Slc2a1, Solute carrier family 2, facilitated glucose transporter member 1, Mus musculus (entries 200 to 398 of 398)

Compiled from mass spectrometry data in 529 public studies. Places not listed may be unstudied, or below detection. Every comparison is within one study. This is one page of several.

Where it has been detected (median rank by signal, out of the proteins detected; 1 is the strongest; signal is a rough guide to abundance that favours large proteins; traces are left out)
  MIN6 cells: no. 5300 of 8300 (1 study)
  ovary: no. 5300 of 7900 (1 study)
  visceral adipose tissue: no. 5700 of 8700 (1 study)

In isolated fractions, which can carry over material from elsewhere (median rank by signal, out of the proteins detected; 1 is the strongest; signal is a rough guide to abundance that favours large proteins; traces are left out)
  brain microvessels, microvascular fragments: no. 53 of 9100 (1 study)
  retina, membranes: no. 58 of 2600 (2 studies, 49 to 66)
  M1 myeloid leukemia cells, cell surface: no. 32 of 800 (1 study)
  E0771 LM2 cells, plasma membrane: no. 69 of 3300 (1 study)
  embryonic fibroblasts, cell surface: no. 38 of 570 (1 study)
  cytotoxic T cells, extracellular vesicles: no. 68 of 1500 (1 study)
  embryonic stem cells, cell surface: no. 64 of 1000 (1 study)
  HCA1 hepatocellular carcinoma cells, extracellular vesicles: no. 61 of 560 (1 study)
  small intestinal epithelial cells, membranes: no. 230 of 6400 (1 study)
  brain and spinal cord, myelin: no. 210 of 4400 (1 study)
  4T1 cells, big extracellular vesicles: no. 100 of 620 (1 study)
  retina outer nuclear layer, outer nuclear layer: no. 240 of 3200 (1 study)
  T-cell blasts, T-cell immunological synaptosomes: no. 260 of 3300 (1 study)
  hepatic stellate cells, membranes: no. 280 of 3900 (1 study)
  T cells, extracellular vesicles: no. 120 of 620 (1 study)
  brain, extracellular vesicles: no. 270 of 2500 (2 studies, 120 to 420)
  cultured cancer cell lines, extracellular vesicles: no. 200 of 1400 (1 study)
  COPI vesicles: no. 130 of 560 (1 study)
  embryonic stem cells, nucleus: no. 480 of 6700 (1 study)
  mesothelial cells, membranes: no. 470 of 6000 (1 study)
  B16-F1R2 cells, extracellular vesicles: no. 240 of 1500 (1 study)
  retina photoreceptor segments, photoreceptor segments: no. 360 of 3000 (1 study)
  brain, mitochondria: no. 280 of 1900 (1 study)
  pancreas, extracellular matrix-enriched fraction: no. 240 of 1200 (1 study)
  dermal microvascular endothelial cells, extracellular vesicles: no. 410 of 3300 (1 study)
  B16-F1 cells, extracellular vesicles: no. 270 of 1500 (1 study)
  C2C12 cells, nucleus: no. 560 of 5800 (1 study)
  sciatic nerve, myelin: no. 240 of 1000 (1 study)
  4T1 cells, small extracellular vesicles: no. 450 of 3300 (2 studies, 96 to 800)
  B16-F10 cells, extracellular vesicles: no. 320 of 1400 (2 studies, 250 to 390)
  brain endothelial cells, extracellular vesicles: no. 620 of 4900 (1 study)
  RAW264.7 cells, phagosomes: no. 490 of 2800 (1 study)
  neocortex, polysomes: no. 420 of 2000 (1 study)
  brain, myelin: no. 400 of 1600 (1 study)
  striatum, synaptosomes: no. 920 of 7800 (1 study)
  stem cells, chromatin: no. 680 of 4300 (1 study)
  hippocampus, P2 membrane fraction: no. 570 of 2900 (1 study)
  cerebellum, synaptic membranes: no. 660 of 3000 (1 study)
  cerebral cortex, synaptosomes: no. 1100 of 8100 (1 study)
  brain, synaptosomes: no. 520 of 1800 (1 study)
  hippocampus, synaptic membranes: no. 700 of 2900 (1 study)
  hippocampus, synaptosomes: no. 720 of 3100 (3 studies, 540 to 1200)
  C2C12 cells, cytoplasm: no. 1100 of 6900 (1 study)
  T-cell blasts, exosomes: no. 820 of 3100 (1 study)
  bone marrow, membranes: no. 1400 of 8500 (1 study)
  prefrontal cortex, synaptic membranes: no. 830 of 3100 (1 study)
  small intestinal epithelial cells, cytosol: no. 1100 of 4900 (1 study)
  GT1-7 cells, light organelle pellet: no. 940 of 3500 (1 study)
  brain, membranes: no. 1000 of 3900 (3 studies, 350 to 1100)
  MH-S cells, extracellular vesicles: no. 1100 of 4300 (1 study)
  spinal cord, insoluble fraction: no. 1100 of 3800 (1 study)
  bone marrow neutrophils, neutrophil extracellular traps (Mus musculus with SFTS virus): no. 1100 of 4200 (1 study)
  cerebral cortex, cytosol: no. 2400 of 8200 (1 study)

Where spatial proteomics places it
  plasma membrane: kidney, liver, E14TG2a cells

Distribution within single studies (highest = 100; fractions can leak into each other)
  brain 100, kidney 30, liver 12
  blastocyst 100, 4-cell embryo 36, late 2-cell embryo 33, 8-cell embryo 32, down to MII oocytes 22
  brain 100, kidney 29, liver 17
  brain 100, subcutaneous white adipose tissue 8, large intestine 8, stomach 8, down to liver 2
  sciatic nerve 100, dorsal spinal cord 62, dorsal root ganglion 31, paw skin 10
  fractions of neural stem cells: nucleus 100, whole 67, cytosol 28
  retina 100, rod photoreceptors 69, cone photoreceptors 23
  fractions of 4T1 cells: blebbisomes 100, motile vesicles 70, 2800 g pellet 40, small extracellular vesicles 38, down to large extracellular vesicles 36

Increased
  LPS + IL-4 stimulation vs naive [primary B cells from mouse lymph nodes, activated in culture]: 3.4× (n=3)
  MYCi361 vs untreated, both activated [primary B cells from mouse lymph nodes]: 1.6× (n=3)
  activated vs naive [primary B cells from mouse lymph nodes]: 2× (n=3)
  TLR9 ligand added vs none, in wild-type B cells stimulated with anti-IgM and anti-CD40 [splenic CD23+ B cells from mice, purified and stimulated in vitro]: 2× (n=4)
  anti-CD40 + IL-4 (40 h) vs naive [B cells purified from lymph nodes of adult C57BL/6 mice]: 1.7× (n=3)
  anti-IgM (40 h) vs naive [B cells purified from lymph nodes of adult C57BL/6 mice]: 1.7× (n=3)
  anti-IgM + anti-CD40 (40 h) vs naive [B cells purified from lymph nodes of adult C57BL/6 mice]: 3.6× (n=3)
  anti-IgM + anti-CD40 + IL-4 (40 h) vs naive [B cells purified from lymph nodes of adult C57BL/6 mice]: 3.5× (n=3)
  anti-IgM + IL-4 (40 h) vs naive [B cells purified from lymph nodes of adult C57BL/6 mice]: 2.3× (n=3)
  Compound 27 Elovl1 inhibitor (7 days) vs vehicle [membrane fraction of bone marrow cells from INR leukemic mice co-cultured with bone marrow endothelial cells]: 1.6× (n=3)
  LPS (48 h) vs untreated, wild type [bone marrow-derived macrophages from mice]: 3.2× (n=3)
  4 weeks vs 1 week of age [brain of C57BL/6J mice]: 5.3× (n=9)
  3 months vs 1 month old, wild type [crude synaptic vesicle fraction from brains of mice]: 1.6× (n=3)
  sorafenib vs DMSO [C2C12 mouse myotubes]: 2.1× (n=3)
  24 h starvation vs untreated [cultured Kras-driven mouse cancer cells (PMXS vector control line)]: 1.3× (n=3)
  CD3/CD28 activation for 48 h vs non-stimulated, empty vector [primary CD4+ T cells from mice transduced with an empty vector]: 1.7× (n=4)
  CD3/CD28 stimulation for 48 h vs not stimulated, Foxk1 knockout [CD8+ T cells from wild-type mice]: 5.3× (n=4)
  Pex2 knockout vs control [cerebral cortex of 10-day-old mice]: 1.7× (n=5)
  epithelial Dhps deletion vs floxed control, both infected with Citrobacter rodentium [isolated colonic epithelial cells of mice]: 2× (n=3)
  Dmxl1 and Dmxl2 double knockout vs control sgRNA [conditioned Opti-MEM medium (secretome) of doxycycline-induced Cas9 mouse embryonic fibroblasts]: 4.1× (n=5)
  serum/LIF steady state vs 2iL ground state [mouse E14Tg2a embryonic stem cells]: 1.6× (n=3)
  2iL to serum/LIF for 3 days vs 2iL [mouse E14Tg2a embryonic stem cells]: 1.6× (n=3)
  2iL to serum/LIF for 7 days vs 2iL [mouse E14Tg2a embryonic stem cells]: 2.6× (n=3)
  CHIR99021 only (PD0325901 withdrawn) for 3 days vs 2iL [mouse E14Tg2a embryonic stem cells]: 1.6× (n=3)
  PD0325901 only (CHIR99021 withdrawn) for 3 days vs 2iL [mouse E14Tg2a embryonic stem cells]: 1.8× (n=3)
  wild-type LSD1 rescue vs Lsd1 knockout [mouse CCE embryonic stem cells]: 1.4× (n=4)
  catalytic-mutant LSD1 (A540E/K662A) rescue vs Lsd1 knockout [mouse CCE embryonic stem cells]: 1.8× (n=4)
  RDEB vs wild type, 10 weeks old [forepaws of mice]: 3× (n=3)
  48 h vs 0 h [mouse embryonic stem cell-derived gastruloids]: 2.8× (n=3)
  96 h vs 0 h [mouse embryonic stem cell-derived gastruloids]: 1.9× (n=3)
  120 h vs 0 h [mouse embryonic stem cell-derived gastruloids]: 4.5× (n=3)
  medium from Atg7 knockout adipocytes vs medium from wild type adipocytes, both on high-fat diet [medium conditioned for 24 h by gonadal white adipose tissue adipocytes from high-fat-diet-fed mice]: 3.2× (n=4)
  heterozygous Chchd10 mutant knock-in vs wild type [heart tissue of mice]: 1.5× (n=4)
  6-AN/Cys@ZIF-8 (24 h) vs untreated [mouse Hepa1-6 hepatoma cells]: 1.7× (n=4)
  day 4 neutrophils vs day 0 progenitors, control cells [neutrophils differentiated from mouse Hoxb8 cells for 4 days vs mouse Hoxb8 cell-derived progenitors, before differentiation]: 2.4× (n=3)
  LPS (24 h) vs untreated, in wild type cells [immortalized adult-derived mouse microglial (IMG) cells]: 1.8× (n=3)
  LPS (24 h) vs untreated, in Kdm5b knockout cells [immortalized adult-derived mouse microglial (IMG) cells]: 1.7× (n=3)
  Mycobacterium tuberculosis infection (MOI 5, 24 h) vs uninfected [J774.2 mouse macrophage cells]: 2.4× (n=3)
  4 weeks vs 1 week of age [kidney of C57BL/6J mice]: 3.5× (n=10)
  hepatocyte Tsc1 knockout with RagA GTP vs wild type [livers of adult female mice after 24 h fasting]: 1.5× (n=4)
  advanced NASH (fibrotic) vs normal [liver of mice]: 1.5× (n=8)
  liver-specific Lonp1 knockout vs wild type [liver of mice]: 3.3× (n=3)
  450 mOsm/l medium vs 350 mOsm/l control, both at 37 °C [quiescent primary lung fibroblasts from mice, grown to confluence in culture]: 2.7× (n=2)
  Neisseria OMVs (50 µg/mL, 24 h) vs PBS [mouse macrophages in culture]: 3.1× (n=3)
  IgE and IL-4 vs untreated [cultured primary mouse mast cells]: 1.6× (n=4)
  day 21 vs day 7 of osteogenic differentiation [matrix vesicles isolated from extracellular matrix of MC3T3-E1 mouse osteoblast cultures]: 3.4× (n=3)
  osmotic stress (sucrose 450 mosm/L, 24 h) vs control medium, both mock transfected [mouse embryonic fibroblast (MEF) cells]: 5.1× (n=5)
  osmotic stress (sucrose 450 mosm/L, 24 h) vs control medium, both Bpgm knockdown [mouse embryonic fibroblast (MEF) cells]: 4.4× (n=5)
  bafilomycin A1 vs mock [MutuDC dendritic cell line from mouse]: 4.9× (n=3)
  24 h activation with anti-CD3/CD28 vs resting, young mice [naive CD4+ T cells purified from spleens of mice]: 5.5× (n=3)
  anoxia vs normoxia, both in soft collagen matrix [NIH 3T3 mouse fibroblasts embedded in 3D collagen type I matrices]: 3.7× (n=3)
  anoxia vs normoxia, both in stiff collagen matrix [NIH 3T3 mouse fibroblasts embedded in 3D collagen type I matrices]: 3.5× (n=3)
  cerulein-induced acute pancreatitis vs sham [pancreas of mice]: 3× (n=6)
  RANKL vs no RANKL, both with M-CSF and arginine [preosteoclasts derived from mouse bone marrow cells cultured with M-CSF]: 2.1× (n=4)
  24 h 2D culture of primary hepatocytes vs whole liver [primary hepatocytes isolated from liver of adult male C57BL/6NTac mice and 2D-cultured vs liver of adult male C57BL/6NTac mice]: quantified only in Cultured 24 h (n=8)
  IFN-γ and LPS (24 h) vs untreated [mouse RAW264.7 macrophage cell line]: 5.2× (n=3, technical repeats)
  IFN-γ activation vs resting [phagosomes isolated from RAW264.7 mouse macrophages]: 2.4× (n=3)
  Mycobacterium abscessus infection vs uninfected [microvesicles isolated from culture medium of mouse RAW 264.7 macrophages]: 2× (n=3)
  chronic hypoxia vs standard chow diet (normoxia) [right ventricle of adult mice]: 1.7× (n=4)
  14-week-old vs 4-week-old females [sciatic nerve of C57BL/6J mice]: 2× (n=3)
  imiquimod with vehicle gel vs vehicle gel only [back skin of adult mice]: 2.2× (n=6)
  zygotene vs leptotene spermatocytes [sorted male germ cells from mouse testis]: 3.8× (n=3)
  early pachytene vs zygotene spermatocytes [sorted male germ cells from mouse testis]: 1.7× (n=3)
  hypoxia vs normoxia, wild type [murine T cells]: 2.8× (n=4)
  proximal tubule megalin deletion vs Cre-negative control, before cardiac arrest and CPR [24 h urine collections from adult LRP2(fl/fl);apoE-Cre mice]: 3× (n=2)

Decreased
  50 uM H2O2 for 12 h vs untreated [mouse 661W photoreceptor-derived cells]: 1.4× (n=3)
  trametinib plus nintedanib (3 days) vs untreated [secreted proteins in concentrated culture supernatant of mouse 9091 pancreatic cancer cells]: 2.8× (n=3)
  trametinib plus nintedanib (7 days) vs untreated [secreted proteins in concentrated culture supernatant of mouse 9091 pancreatic cancer cells]: quantified only in 9091 control (n=3)
  quizartinib (24 h) vs untreated [mouse Ba/F3 cells expressing FLT3-ITD with the insertion in the juxtamembrane domain]: 1.5× (n=4)
  LPS plus dexamethasone vs LPS alone (24 h) [bone marrow-derived macrophages differentiated in vitro with M-CSF from C57BL/6J mice]: 1.8× (n=4)
  Igf2 GGCT motif deletion vs wild type [C2C12 mouse myoblast cell lysates]: 1.6×
  PD184352 (2 uM) vs no inhibitor, both GP33-stimulated for 24 h [CD8 T cells sorted from lymph nodes of P14 TCR-transgenic mice after in vitro peptide stimulation]: 2.3× (n=3)
  Beng50 vs untreated, wild-type cells [cultured mouse cells with wild-type ZNG1]: 1.6× (n=4)
  day 3 vs day 0 of reprogramming, wild-type [mouse embryonic fibroblasts and early iPSC colonies during reprogramming with Yamanaka factors]: 1.9× (n=3)
  day 3 vs day 0 of reprogramming, CYLD-deficient [mouse embryonic fibroblasts and early iPSC colonies during reprogramming with Yamanaka factors]: 3× (n=3)
  48 h of epiblast-like cell induction vs untreated [mouse embryonic stem cells (E14TG2a) differentiated towards epiblast-like cells]: 1.6× (n=4)
  Lsd1 knockout vs wild type [mouse CCE embryonic stem cells]: 1.7× (n=4)
  Pam3CSK4 priming then transfected Kdo2-lipid A vs untreated [immortalized bone-marrow-derived macrophages from mice]: 1.8× (n=3)
  differentiated enterocyte-like state (Wnt inhibition with IWP-2) vs crypt-like state (Wnt stimulation with CHIR99021) [mini-gut organoids grown from mouse Lgr5+ intestinal stem cells in Matrigel]: 1.9× (n=3)
  differentiated (Wnt inhibition, IWP-2) vs crypt-like (Wnt stimulation, CHIR99021) [mini-gut organoids grown in Matrigel from mouse Lgr5+ intestinal stem cells]: 1.9× (n=3)
  sepsis-associated acute kidney injury vs sepsis without kidney injury, both 24 h after LPS [kidney of adult male C57BL/6 mice]: 1.9× (n=6)
  Slc33a1 knockout with empty vector vs Slc33a1 cDNA add-back [Slc33a1 knockout KPK mouse lung cancer cells]: 1.4× (n=3)
  postnatal day 30 vs postnatal day 1, wild type [whole lenses of postnatal day 30 C57BL/6J mice vs whole lenses of postnatal day 1 C57BL/6J mice]: 2.1× (n=3)
  C26 tumour-bearing cachexia vs PBS control, both vehicle-treated [liver of adult male CD2F1 mice]: 1.7× (n=4)
  high-fat diet vs normal chow diet [liver of mice]: 1.7× (n=8)
  32 °C vs 37 °C, both in 350 mOsm/l medium [quiescent primary lung fibroblasts from mice, grown to confluence in culture]: 1.6× (n=2)
  IgE and IL-33 vs untreated [cultured primary mouse mast cells]: 1.6× (n=4)
  Ndufs4 knockout vs non-targeting control [allograft tumors of mouse melanoma cells grown in C57BL/6 mice]: 1.7× (n=4)
  Mettl9 knockout vs wild type [neural stem cells differentiated in culture from mouse E14 embryonic stem cells]: 2× (n=3)
  cycloheximide vs control [mouse NIH/3T3 fibroblasts]: 2.8× (n=4)
  spared nerve injury vs sham surgery, 14 days after [sciatic nerve of 4-week-old male mice]: 1.8× (n=6)
  retinoic acid (36 h) vs untreated [in vitro cultured undifferentiated spermatogonia from mouse testis]: 1.3× (n=3)
  cold (5 °C) vs thermoneutral (30 °C), 3 weeks [subcutaneous white adipose tissue of male C57BL/6J mice]: 1.5× (n=5)

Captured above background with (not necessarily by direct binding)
  astrocyte TurboID endfoot pull-down vs tdTomato control pull-down, both PBS-injected [streptavidin pull-downs of biotinylated proteins from isolated cortical blood vessels of adult mice with astrocyte-specific AAV expression]: 3.2× (n=3)
  astrocyte TurboID endfoot pull-down vs tdTomato control pull-down, both LPS-injected [streptavidin pull-downs of biotinylated proteins from isolated cortical blood vessels of adult mice with astrocyte-specific AAV expression]: 5.6× (n=3)
  UV cross-linked vs non-cross-linked, wild type [RNA-bound peptides from brain cells of 12-week-old wild-type and R6/2 Huntington's disease model mice]: 18× (n=5)
  CD3ζ-OST pull-down vs untagged control, both stimulated with N4 for 300 s [Strep-Tactin pull-downs from short-term expanded OT-I CD8+ T cells of mice]: quantified only in CD3z bait N4 300 s (n=3)
  10 µM sterculic acid vs vehicle, both after 100 ng/mL LPS for 24 h [streptavidin pull-downs of biotin-tetrazine clicked proteins from mouse DC2.4 dendritic cells]: 2.1× (n=3)
  EU-labelled vs no-EU control, 0 h of NANOG degradation [EU-RNA click-chemistry pull-downs from mouse embryonic stem cells]: quantified only in EU 0 h (n=3)
  EU-labelled vs no-EU control, 2 h of NANOG degradation [EU-RNA click-chemistry pull-downs from mouse embryonic stem cells]: 3.4× (n=3)
  EU-labelled vs no-EU control, 6 h of NANOG degradation [EU-RNA click-chemistry pull-downs from mouse embryonic stem cells]: 2.4× (n=3)
  PSD95-FLAG pull-down vs no-FLAG control [anti-FLAG pull-downs from hippocampus of P150 mice]: quantified only in P150 hippocampus WT (n=3)
  anti-DDX41 pull-down from wild-type vs IgG control pull-down [anti-DDX41 or IgG immunoprecipitates from mouse retina]: 5.5× (n=4)

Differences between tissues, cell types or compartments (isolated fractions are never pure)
  MoVes vs small EVs [extracellular vesicles from mouse 4T1 breast cancer cells]: 2× higher (n=3)
  MoVes vs large EVs [extracellular vesicles from mouse 4T1 breast cancer cells]: 1.6× higher (n=3)
  brain capillary fraction vs whole brain lysate [Mus musculus]: 24× higher (n=4)
  isolated brain endothelial cells vs full brain tissue [Mus musculus]: 20× higher (n=4)
  FnBPA5-positive vs FnBPA5-negative regions [Salmonella-infected cecal mucosa of adult C57BL/6 mice, laser-capture microdissected, day 3 after infection]: 4.6× higher (n=4)
  GFP-positive interneurons vs GFP-negative cells, both from sham mice [Mus musculus]: 5.1× lower (n=6)
  GFP-positive interneurons vs GFP-negative cells, both sham [Mus musculus]: 11× lower (n=6)
  dorsal spinal cord vs dorsal root ganglia [Mus musculus]: 2× higher (n=6)
  BFP-positive vs reporter-negative cells [FACS-sorted cells from mouse embryonic stem cell-derived gastruloids]: 3.7× lower (n=3)
  kidney vs brain [Mus musculus]: 3.3× lower (n=2)
  kidney vs brain [Mus musculus]: 3.5× lower (n=2)
  liver vs brain [Mus musculus]: 8.3× lower (n=2)
  liver vs brain [Mus musculus]: 5.9× lower (n=2)
  lung vs kidney [Mus musculus]: quantified only in kidney (n=3)
  nucleus vs cytosol [mouse neural stem cells]: 3.4× higher (n=4)
  sorted mast cells vs total peritoneal exudate cells [Mus musculus]: 5.9× higher (n=6)
  TIS vs parental cell lysate [Mus musculus T-cell blasts]: 8.8× higher (n=3)
  exosomes vs parental cell lysate [Mus musculus T-cell blasts]: 2.5× higher (n=3)
  exosomes vs parental cell lysate [Mus musculus T-cell blasts]: 16× higher (n=3)

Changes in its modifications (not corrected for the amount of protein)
  S226 phosphorylation (P17809): Fgfr2 lacking exon 18 overexpression vs GFP [mouse NMuMG mammary epithelial cells stably expressing the indicated construct]: 3× higher (n=4)
  S226 phosphorylation (P17809): Fgfr2 lacking exon 18 vs full-length Fgfr2 [mouse NMuMG mammary epithelial cells stably expressing the indicated construct]: 2.8× higher (n=4)
  S226 phosphorylation (P17809): Fgfr2 lacking exon 18 fused to Bicc1 vs full-length Fgfr2 fused to Bicc1 [mouse NMuMG mammary epithelial cells stably expressing the indicated construct]: 2.7× higher (n=3)
  S465 phosphorylation (P17809): etoposide (0.5 µM, 4 h) vs untreated [mouse embryonic stem cells grown in SILAC medium]: 1.9× higher (n=2)
  S473 phosphorylation (P17809): pilocarpine-induced status epilepticus vs mock treatment, both 4 h after, diazepam given to both [hippocampus of adult male C57BL/6N mice]: 1.5× higher (n=4)
  S473 phosphorylation (P17809): pilocarpine-induced status epilepticus vs mock treatment, both 24 h after, diazepam given to both [hippocampus of adult male C57BL/6N mice]: 1.3× higher (n=4)
  S490 phosphorylation (P17809): pilocarpine-induced status epilepticus vs mock treatment, both 4 h after, diazepam given to both [hippocampus of adult male C57BL/6N mice]: 1.5× higher (n=4)
  T478 phosphorylation (P17809): chronic insulin vs untreated, both insulin-stimulated [mouse 3T3-L1 adipocytes differentiated in culture]: 2.1× higher (n=4)
  T478 phosphorylation (P17809): etoposide (0.5 µM, 4 h) vs untreated [mouse embryonic stem cells grown in SILAC medium]: 2.2× higher (n=2)
  T478 phosphorylation (P17809): pilocarpine-induced status epilepticus vs mock treatment, both 4 h after, diazepam given to both [hippocampus of adult male C57BL/6N mice]: 1.6× higher (n=4)
  T478 phosphorylation (P17809): 450 mOsm/l medium vs 350 mOsm/l control, both at 37 °C [quiescent primary lung fibroblasts from mice, grown to confluence in culture]: 1.5× higher (n=2)
  T478 phosphorylation (P17809): 32 °C vs 37 °C, both in 350 mOsm/l medium [quiescent primary lung fibroblasts from mice, grown to confluence in culture]: 2.3× lower (n=2)